# Ccdc177 – Coiled-coil domain-containing protein 177 in Mus musculus

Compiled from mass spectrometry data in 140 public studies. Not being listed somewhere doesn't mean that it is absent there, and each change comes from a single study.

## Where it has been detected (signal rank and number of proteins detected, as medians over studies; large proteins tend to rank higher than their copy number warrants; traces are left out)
  primary neurons | rank 460 of 9200 (1 study)
  hippocampal CA pyramidal cell layer | rank 590 of 3800 (1 study)
  frontal cortex | rank 770 of 4200 (1 study)
  dentate gyrus granule cell layer | rank 840 of 3700 (1 study)
  thalamus | rank 1600 of 8800 (1 study)
  olfactory bulb | rank 1200 of 3600 (1 study)
  retina | rank 1500 of 4500 (10 studies, middle half 1200 to 2100)
  hypothalamus | rank 1900 of 6300 (5 studies, 1200 to 2700)
  hippocampus | rank 1700 of 4400 (34 studies, middle half 1300 to 2100)
  dentate gyrus | rank 1600 of 3800 (2 studies, 1500 to 1700)
  prefrontal cortex | rank 2100 of 5600 (4 studies, 1300 to 2600)
  brain | rank 2200 of 5800 (35 studies, middle half 1800 to 2500)
  striatum | rank 2300 of 5400 (6 studies, 1300 to 3400)
  cortex | rank 2000 of 4200 (1 study)
  cerebral cortex | rank 2200 of 5000 (13 studies, middle half 1300 to 2400)
  cultured hippocampal neurons | rank 2300 of 4400 (1 study)
  neural retina | rank 2900 of 6200 (2 studies, 1900 to 4000)
  cortical neurons | rank 2900 of 5800 (4 studies, 1800 to 4000)
  hippocampal neurons | rank 3500 of 7300 (2 studies, 2800 to 4100)
  kidney | rank 4400 of 11000 (1 study)
  cerebellum | rank 3900 of 6900 (3 studies, 3800 to 3900)
  neocortex | rank 3300 of 5100 (1 study)
  hippocampal graft (Homo sapiens with Mus musculus) | rank 4800 of 7600 (1 study)
  forebrain | rank 5200 of 7600 (1 study)

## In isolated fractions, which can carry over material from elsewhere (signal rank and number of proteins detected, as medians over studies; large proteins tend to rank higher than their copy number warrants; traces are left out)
  forebrain, integral membranes | rank 550 of 1900 (1 study)
  hippocampus, synaptosomes | rank 1100 of 4900 (4 studies, 550 to 2000)
  brain, membranes | rank 1000 of 3900 (3 studies, 880 to 1200)
  cerebral cortex, synaptosomes | rank 1800 of 8100 (1 study)
  striatum, synaptosomes | rank 1800 of 7800 (1 study)
  cerebral cortex, synaptoneurosomes | rank 2200 of 8600 (1 study)

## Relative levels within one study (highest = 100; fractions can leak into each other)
  brain 100, liver 14, kidney 13
  brain 100, liver 33, kidney 24
  brain 100
  fractions of neural stem cells: nucleus 100, cytosol 41, whole 37

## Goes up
  4 weeks vs 1 week of age, in brain of C57BL/6J mice: 1.9-fold (n=9)
  young plasma sEV injection vs PBS injection, in kidney of 21-month-old male C57BL/6J mice: 1.3-fold (n=4)
  APP NL-G-F knock-in vs wild type, 12 months old, in CD11b-positive microglia isolated from cerebrum of mice: quantified only in APP-KI 12 mo (n=3)
  E15.5 vs E14, in neocortex lysate of CD-1 mice: 1.5-fold (n=3)

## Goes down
  Mfn2 knockout vs control, at 8 weeks, in YFP-high sorted Purkinje neurons of mice: 2-fold (n=3)
  R6/2 vs non-carrier, both with astrocyte-targeted ZFP, in striatum of mice: 1.6-fold (n=3)

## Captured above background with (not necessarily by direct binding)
  anti-RBM5 rabbit antibody pull-down vs no-antibody control, wild type, in brain tissue of wild-type and R6/2 Huntington's disease model mice, co-immunoprecipitation: quantified only in WT RBM5 rabbit Ab (n=4)
  UV cross-linked vs non-cross-linked, wild type, in RNA-bound peptides from brain cells of 12-week-old wild-type and R6/2 Huntington's disease model mice: 5.1-fold (n=5)

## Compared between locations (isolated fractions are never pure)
  isolated brain endothelial cells vs full brain tissue, in Mus musculus: quantified only in Full brain (n=4)
  cerebellum vs hippocampus, males, in Mus musculus synaptic membranes: 4.5-fold lower (n=4)
  kidney vs brain, in Mus musculus: 7.6-fold lower (n=2)
  kidney vs brain, in Mus musculus: 4.3-fold lower (n=2)
  liver vs brain, in Mus musculus: 7.3-fold lower (n=2)
  liver vs brain, in Mus musculus: 3-fold lower (n=2)
  nucleus vs whole cell input, in mouse neural stem cells: 2.8-fold higher (n=4)
  nucleus vs cytosol, in mouse neural stem cells: 2.5-fold higher (n=4)
  outer nuclear layer vs photoreceptor segments, in control mice, in Mus musculus: 7.8-fold lower (n=6)

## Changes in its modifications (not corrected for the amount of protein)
  S229 phosphorylation (Q3UHB8): P301S (PS19) tauopathy model vs wild type, in brain (anterior left hemisphere) of mice: 3.4-fold lower (n=4)